Title: SDC1, Syndecan-1, Homo sapiens (entries 1 to 268 of 536)

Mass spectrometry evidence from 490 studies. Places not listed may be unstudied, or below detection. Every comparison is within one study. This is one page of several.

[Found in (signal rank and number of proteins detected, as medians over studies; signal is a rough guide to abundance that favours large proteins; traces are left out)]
AMO-1 cells [#140 of 5300 (1 study)]
esophageal epithelium [#190 of 2500 (1 study)]
tumor interstitial fluid [#240 of 2200 (1 study)]
jejunal enteroids [#470 of 6700 (1 study)]
oral squamous cell carcinoma [#420 of 4600 (1 study)]
RERF-LC-KJ cells [#400 of 3300 (1 study)]
blood plasma (Homo sapiens with Severe acute respiratory syndrome coronavirus 2) [#140 of 290 (1 study)]
duodenum [#310 of 1200 (1 study)]
jejunal mucosa [#800 of 6400 (1 study)]
H1975 cells [#560 of 3000 (1 study)]
SCC-25 cells [#590 of 3300 (1 study)]
urine [#420 of 1500 (5 studies, 110 to 580)]
bile [#530 of 2000 (2 studies, 220 to 840)]
liver metastasis [#990 of 7000 (1 study)]
bronchial epithelial cells [#800 of 4600 (2 studies, 620 to 990)]
HBEC3-KT cells [#880 of 4600 (1 study)]
MelJuSo cells [#1100 of 6700 (1 study)]
BT40 cells [#900 of 4600 (1 study)]
KM12 cells [#1100 of 6700 (1 study)]
HCT-15 cells [#1000 of 5900 (2 studies, 750 to 1300)]
NCI-H929 cells [#1300 of 8500 (1 study)]
epidermis [#680 of 2300 (3 studies, 670 to 740)]
blood plasma [#360 of 620 (2 studies, 190 to 530)]
MM.1S cells [#1100 of 5400 (7 studies, 320 to 5100)]
OPM-2 cells [#1400 of 8100 (1 study)]
gingival epithelial cells [#520 of 1100 (1 study)]
SCC13 cells [#1000 of 4400 (1 study)]
skin [#900 of 3300 (4 studies, 640 to 1600)]
epidermal keratinocytes [#910 of 3400 (2 studies, 370 to 1500)]
tear fluid [#880 of 3000 (3 studies, 340 to 1800)]
H460 cells [#880 of 3000 (1 study)]
HBLAK cells [#790 of 2400 (1 study)]
NCI-H660 cells [#1600 of 9500 (1 study)]
head and neck squamous cell carcinoma tumor [#1600 of 9200 (1 study)]
breast tumor [#1100 of 4000 (2 studies, 630 to 1500)]
DKFZ-BT40 cells [#1300 of 5600 (1 study)]
TT cells [#1600 of 8100 (1 study)]
bronchial epithelial cells (Homo sapiens with Severe acute respiratory syndrome-related coronavirus) [#1300 of 5400 (1 study)]
HepG2 cells [#1500 of 7400 (14 studies, middle half 990 to 1900)]
kidney cortex [#1200 of 4600 (2 studies, 1100 to 1400)]
colorectal adenoma [#1300 of 5200 (2 studies, 1100 to 1500)]
sweat [#550 of 920 (2 studies, 540 to 560)]
colon goblet cells [#1500 of 6800 (1 study)]
MCF10A cells [#1500 of 6300 (7 studies, 140 to 2500)]
melanoma [#1300 of 4800 (1 study)]
LS174T cells [#1500 of 6000 (1 study)]
SQ20B cells [#1100 of 3200 (1 study)]
HT-29 cells [#1800 of 9100 (3 studies, 1400 to 2200)]
intestinal organoid monolayers (Homo sapiens with microbial community) [#1500 of 6300 (1 study)]
craniopharyngioma [#1400 of 5300 (1 study)]
keratinocytes [#1300 of 4100 (4 studies, 570 to 2700)]
bronchial epithelial cells (Homo sapiens with Severe acute respiratory syndrome coronavirus 2) [#1500 of 5400 (1 study)]
neuroblastoma cells [#800 of 1600 (1 study)]
CuFi-5 cells [#1200 of 3700 (1 study)]
HGEK-16 gingival keratinocytes [#1100 of 3100 (1 study)]
gastric cancer cell lines [#1800 of 7500 (1 study)]
esophagus [#1100 of 2800 (4 studies, 630 to 2200)]
AC16 cells [#1700 of 6500 (2 studies, 1400 to 2000)]
A2780 cells [#1700 of 6300 (2 studies, 1300 to 2200)]
HGEK-16 gingival keratinocytes (Homo sapiens with Aggregatibacter aphrophilus) [#1300 of 3300 (1 study)]
hTERT RPE-1 cells [#1900 of 7800 (2 studies, 910 to 3000)]
RPE1 cells [#1400 of 3800 (2 studies, 1000 to 1700)]
A549-ACE2 cells (Homo sapiens with Severe acute respiratory syndrome coronavirus 2) [#1700 of 5700 (1 study)]
A1847 cells [#1500 of 4400 (1 study)]
SK-OV-3 cells [#1600 of 4900 (1 study)]
RT-112 cells [#1200 of 2600 (2 studies, 890 to 1500)]
LP-1 cells [#2100 of 8100 (1 study)]
alveolar type 2 epithelial cells [#1200 of 2600 (1 study)]
N/TERT-1 keratinocytes [#1900 of 6900 (1 study)]
colon organoids [#1700 of 5400 (2 studies, 1200 to 2300)]
A549-ACE2 cells (Homo sapiens with Severe acute respiratory syndrome-related coronavirus) [#1800 of 5700 (1 study)]
hepatocyte spheroids [#1400 of 3400 (2 studies, 1100 to 1700)]
Huh7 cells (Homo sapiens with Severe acute respiratory syndrome coronavirus 2) [#2100 of 7600 (1 study)]
HGEK-16 gingival keratinocytes (Homo sapiens with Aggregatibacter aphrophilus with Aggregatibacter actinomycetemcomitans) [#1400 of 3300 (1 study)]
metastatic pancreatic ductal adenocarcinoma tumor [#2000 of 7000 (1 study)]
kidney [#1400 of 3200 (5 studies, 590 to 2900)]
bile duct [#1600 of 4600 (1 study)]
CaOV3 cells [#1700 of 5000 (1 study)]
Huh7 cells [#2100 of 7500 (8 studies, middle half 1800 to 3400)]
NCI-H1650 cells [#1400 of 3300 (1 study)]
NCI-H1975 cells [#1400 of 3000 (1 study)]
A549 cells (Homo sapiens with Simian adenovirus Y25 with Severe acute respiratory syndrome coronavirus 2) [#2000 of 6400 (1 study)]
cultured cancer cells [#2300 of 8300 (1 study)]
intestine [#1200 of 2200 (1 study)]
A549 cells (Homo sapiens with Influenza A virus) [#2100 of 7100 (2 studies, 2000 to 2300)]
pancreatic tumor stroma [#1100 of 1900 (1 study)]
DU145 cells [#2000 of 6200 (2 studies, 440 to 3600)]
urinary bladder [#1700 of 4600 (1 study)]
giant cell tumor of bone cells [#2200 of 7000 (1 study)]
glioma stem cells [#2200 of 7000 (3 studies, 1800 to 5300)]
patient-derived tumoroids [#2100 of 6600 (1 study)]
RCC4 cells [#2100 of 6300 (1 study)]
1BR3-hTERT cells [#2300 of 7400 (1 study)]
liver [#1800 of 4800 (14 studies, middle half 1300 to 2300)]
HSC-6 cells [#1500 of 3200 (1 study)]
SW480 cells [#2200 of 6500 (3 studies, 1800 to 3400)]
kidney organoids [#1600 of 3500 (1 study)]
A549 cells [#2100 of 6300 (17 studies, middle half 1300 to 2800)]
jejunal enterocytes [#2100 of 6200 (1 study)]
GP2d cells [#2100 of 6200 (1 study)]
U251 cells [#2000 of 5400 (3 studies, 1400 to 4700)]
SK-BR-3 cells [#2100 of 5700 (2 studies, 2000 to 2200)]
HT-1080 cells [#2300 of 6600 (4 studies, 1400 to 5600)]
HGEK-16 gingival keratinocytes (Homo sapiens with Aggregatibacter actinomycetemcomitans) [#1600 of 3300 (1 study)]
OE33 cells [#2100 of 5500 (1 study)]
ES-2 cells [#2000 of 4800 (1 study)]
bone marrow plasma cells [#2000 of 4900 (2 studies, 1400 to 2700)]
A-498 cells [#2500 of 7400 (1 study)]
JSQ-3 cells [#1600 of 3300 (1 study)]
SCC61 cells [#1700 of 3300 (1 study)]
DLD-1 cells [#2800 of 8900 (3 studies, 1300 to 3200)]
PC-3 cells [#2500 of 7500 (5 studies, 930 to 4400)]
urothelial tumor cells [#1800 of 3700 (1 study)]
H1944 cells [#1500 of 2700 (1 study)]
dental pulp stem cells [#1900 of 4400 (1 study)]
iPSC-derived midbrain progenitor cells [#2400 of 6700 (1 study)]
HFE145 cells [#1500 of 2400 (1 study)]
HMC3 cells [#2700 of 8100 (2 studies, 1600 to 3800)]
skin organoid epidermis [#2500 of 7100 (1 study)]
SNU-C5 cells [#2700 of 8000 (1 study)]
SNU-C5 cells (Homo sapiens with Escherichia coli) [#2900 of 9100 (1 study)]
skin fibroblasts [#2000 of 4400 (3 studies, 1300 to 2500)]
lung tumor [#2300 of 5700 (4 studies, 1400 to 3200)]
intestinal epithelial cell monolayers [#2300 of 5500 (1 study)]
H441 cells [#2700 of 7700 (2 studies, 1200 to 4200)]
A549 cells (Homo sapiens with Influenza B virus) [#2200 of 5300 (1 study)]
prostate cancer cells [#2100 of 4500 (2 studies, 370 to 3800)]
SW1990 cells [#2600 of 7000 (1 study)]
1321N1 cells [#3200 of 11000 (1 study)]
A375R cells [#2300 of 5600 (1 study)]
urothelial tumoroids [#1900 of 3800 (1 study)]
HaCaT cells [#2700 of 7100 (4 studies, 830 to 3600)]
enteroids [#2500 of 6300 (1 study)]
lentoid bodies [#3000 of 8700 (1 study)]
NCI-H2030 cells [#2300 of 5000 (1 study)]
colorectal tumor [#3200 of 10000 (1 study)]
LX-2 cells [#2700 of 7300 (2 studies, 2600 to 2900)]
KYSE-270 cells [#2900 of 8300 (1 study)]
A549-ACE2 cells [#2500 of 6000 (2 studies, 1500 to 3500)]
Hs 766T cells [#1700 of 2700 (1 study)]
prostate tumor orthograft (Homo sapiens with Mus musculus) [#1800 of 3100 (1 study)]
breast [#2700 of 6600 (2 studies, 1900 to 3500)]
AsPC-1 cells [#2200 of 4600 (2 studies, 1500 to 2900)]
pancreas [#2600 of 6300 (2 studies, 900 to 4400)]
ABC-1 cells [#1900 of 3300 (1 study)]
HAP1 cells [#2800 of 7100 (5 studies, 2000 to 4800)]
placenta barrier model [#2800 of 7000 (1 study)]
nasal epithelium ALI culture [#2200 of 4300 (1 study)]
MCF7 and T47D cells [#2900 of 7400 (1 study)]
HFF-1 cells [#2500 of 5400 (3 studies, 1900 to 3200)]
HFFF2 cells [#2800 of 6700 (1 study)]
dermal fibroblasts [#2600 of 5700 (7 studies, 1100 to 5300)]
EBC-1 cells [#2400 of 5000 (2 studies, 1700 to 3100)]
Huh7 cells (Homo sapiens with SARS coronavirus) [#2800 of 6500 (1 study)]
VCaP cells [#2700 of 6300 (2 studies, 2300 to 3200)]
H4 neuroglioma cells [#2000 of 3500 (1 study)]
BT-20 cells [#2700 of 6000 (2 studies, 1800 to 3600)]
MIA PaCa-2 cells [#2900 of 6800 (3 studies, 1400 to 4500)]
hepatocytes [#2300 of 4300 (6 studies, 2000 to 3100)]
UPMM3 cells [#2000 of 3200 (1 study)]
colon [#2600 of 5600 (2 studies, 1800 to 3400)]
colon mucosa [#2400 of 4600 (2 studies, 2200 to 2600)]
iPSC-derived cardiomyocytes [#3700 of 11000 (1 study)]
HPAF-II cells [#1900 of 2700 (1 study)]
SU.86.86 cells [#3200 of 7900 (1 study)]
primary hepatocytes [#2700 of 5400 (2 studies, 2500 to 2800)]
kidney tubules [#2600 of 5000 (1 study)]
mammary xenograft tumor (Homo sapiens with Mus musculus) [#3300 of 8100 (1 study)]
nasal epithelium ALI culture (Homo sapiens with Severe acute respiratory syndrome coronavirus 2) [#2400 of 4300 (1 study)]
colorectal cancer organoids [#3000 of 6300 (2 studies, 2200 to 3700)]
pancreatic tumor epithelium [#2100 of 3200 (1 study)]
SUM159PT cells [#2800 of 5500 (3 studies, 2100 to 4000)]
glioblastoma primary cells [#2100 of 3200 (1 study)]
liver spheroids [#2900 of 5900 (1 study)]
transplanted colon organoids [#2600 of 4700 (1 study)]
LNCaP cells [#3300 of 7400 (2 studies, 2900 to 3800)]
lung [#3400 of 7300 (4 studies, 1300 to 5700)]
kidney tubulointerstitium [#3200 of 6800 (1 study)]
cancer cell lines [#3300 of 6600 (1 study)]
ERα-CALUX cells [#2800 of 4700 (1 study)]
A549-hACE2 cells [#3300 of 6700 (1 study)]
293T cells [#3500 of 7600 (1 study)]
MCF-7 cells [#3300 of 6700 (10 studies, middle half 2000 to 4800)]
U2OS cells [#3200 of 6000 (12 studies, middle half 1800 to 4300)]
293T cells (Homo sapiens with Severe acute respiratory syndrome coronavirus 2) [#3600 of 7600 (1 study)]
SK-N-BE(2) cells [#3000 of 5600 (1 study)]
SiHa cells (Homo sapiens with Human papillomavirus type 16) [#2600 of 3900 (1 study)]
A549-hACE2 cells (Homo sapiens with Severe acute respiratory syndrome coronavirus 2) [#3400 of 6700 (1 study)]
iPSC-derived neurons [#3600 of 7500 (4 studies, 2500 to 4800)]
HCT116 cells [#3300 of 6400 (14 studies, middle half 2700 to 3900)]
PANC-1 cells [#3700 of 7800 (3 studies, 3300 to 4700)]
epidermis of skin equivalent [#2500 of 3700 (1 study)]
MDA-MB-231 cells [#3100 of 5400 (12 studies, middle half 2600 to 3500)]
SH-SY5Y cells [#3700 of 7500 (7 studies, 1800 to 5100)]
gingival fibroblasts (Homo sapiens with Human alphaherpesvirus 1) [#3100 of 5200 (1 study)]
A375 cells [#3500 of 6500 (4 studies, 2900 to 5800)]
pancreatic duct-like organoids [#2700 of 3900 (1 study)]
A549 cells (Homo sapiens with Human adenovirus C serotype 5) [#3200 of 5600 (1 study)]
OVCAR-8 cells [#2900 of 4400 (2 studies, 1300 to 4400)]
HCC1937 cells [#2800 of 4100 (1 study)]
TIG-3 cells [#3600 of 6700 (1 study)]
T-REx-293 cells [#4200 of 8900 (1 study)]
MDA-MB-468 cells [#3500 of 6200 (4 studies, 1800 to 4800)]
kidney tubular epithelial cells [#4200 of 9200 (1 study)]
pancreatic stellate cells [#2900 of 4200 (1 study)]
iPSC-derived dopaminergic neurons [#4200 of 8800 (1 study)]
Caco-2 cells [#3300 of 5200 (1 study)]
HEK293 cells [#4100 of 8000 (4 studies, 3700 to 5800)]
SK-N-BE(2) cells (Homo sapiens with Human alphaherpesvirus 3) [#3400 of 5600 (1 study)]
Huh7 cells (Homo sapiens with MERS coronavirus) [#3800 of 6900 (1 study)]
ovarian tumor [#4000 of 7300 (3 studies, 3900 to 5500)]
NCI-H1568 cells [#3900 of 7200 (1 study)]
Hs 578T cells [#3600 of 5800 (1 study)]
renal proximal tubular epithelial cells [#3800 of 6400 (1 study)]
N/TERT keratinocytes [#3200 of 4700 (1 study)]
renal proximal tubular epithelial cells (Homo sapiens with BK polyomavirus) [#3800 of 6400 (1 study)]
HPNE cells [#3400 of 4900 (1 study)]
Ishikawa cells [#4000 of 6800 (1 study)]
RKO cells [#4200 of 7000 (3 studies, 1800 to 5000)]
GSC456 glioblastoma stem cells [#4200 of 7000 (1 study)]
SW620 cells [#4200 of 7200 (1 study)]
SaOS-2 cells [#4200 of 7000 (1 study)]
embryonic stem cells [#4800 of 9000 (3 studies, 3600 to 5600)]
induced hepatocytes [#3900 of 5900 (1 study)]
iPSC-derived astrocytes [#4300 of 6900 (2 studies, 4200 to 4300)]
EA.hy926 cells [#4500 of 7900 (2 studies, 4400 to 4600)]
proximal tubular epithelial cells [#4100 of 6400 (1 study)]
colon cancer cells [#4000 of 6100 (1 study)]
choroid plexus organoids [#4100 of 6300 (1 study)]
EGI-1 cells [#3900 of 5800 (1 study)]
Panc 10.05 cells [#3800 of 5500 (1 study)]
HaCaT cells (Homo sapiens with Human alphaherpesvirus 1) [#3900 of 5800 (1 study)]
MEL202 R625G-DEG cells [#4600 of 7900 (1 study)]
pancreatic tumor [#4700 of 8200 (2 studies, 4400 to 5000)]
DKFZ-BT66 cells [#3900 of 5700 (1 study)]
LPS141 cells [#4300 of 6600 (1 study)]
MFM223 and MDA-MB-231 cells [#4400 of 6900 (1 study)]
cholangiocytes [#4600 of 7500 (1 study)]
iPSC-derived neuronal cells [#4700 of 7600 (1 study)]
urothelial cells [#4700 of 7500 (1 study)]
SNU-423 cells [#4400 of 6600 (1 study)]
iPSC-derived midbrain dopaminergic neurons [#4500 of 6800 (2 studies, 4000 to 5000)]
tumor [#4300 of 6200 (1 study)]
cultured breast cell line [#4600 of 6900 (1 study)]
foreskin fibroblasts [#4700 of 7200 (1 study)]
induced pluripotent stem cells [#5000 of 8000 (6 studies, 1200 to 6300)]
urothelial cells (Homo sapiens with BK polyomavirus) [#4800 of 7500 (1 study)]
WM239A cells [#4800 of 7200 (1 study)]
bone marrow mesenchymal stem cells [#4900 of 7100 (1 study)]
LM2 cells [#5000 of 7400 (1 study)]
ARPE-19 cells [#5400 of 8300 (1 study)]
embryoid bodies [#5800 of 9500 (1 study)]
BE(2)-C cells [#5200 of 7400 (1 study)]
Merkel cell carcinoma xenograft tumor (Homo sapiens with Mus musculus) [#6200 of 11000 (1 study)]
COR-L24 cells [#5900 of 8500 (1 study)]
iPSC-derived macrophages [#6300 of 9100 (1 study)]

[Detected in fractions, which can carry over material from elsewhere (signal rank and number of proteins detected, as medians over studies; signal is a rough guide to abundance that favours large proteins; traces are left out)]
SK-OV-3 cells, extracellular vesicles [#2 of 1200 (1 study)]
AMO-1 cells, cell surface [#9 of 2600 (3 studies, 1 to 16)]
myeloma cell lines, cell surface [#12 of 850 (1 study)]
MM.1S cells, cell surface [#30 of 2900 (1 study)]
N/TERT keratinocytes, cell surface [#33 of 2800 (1 study)]
L363 cells, cell surface [#34 of 3000 (1 study)]
urine, extracellular vesicles [#52 of 1600 (4 studies, 4 to 400)]
RPMI 8226 cells, cell surface [#73 of 2900 (2 studies, 72 to 74)]
MIA PaCa-2 cells, cell surface [#50 of 1300 (1 study)]
mesenchymal stromal cells, extracellular vesicles [#73 of 2200 (1 study)]
plasma cells, cell surface [#120 of 3500 (1 study)]
MHCC97L cells, culture medium [#88 of 1100 (1 study)]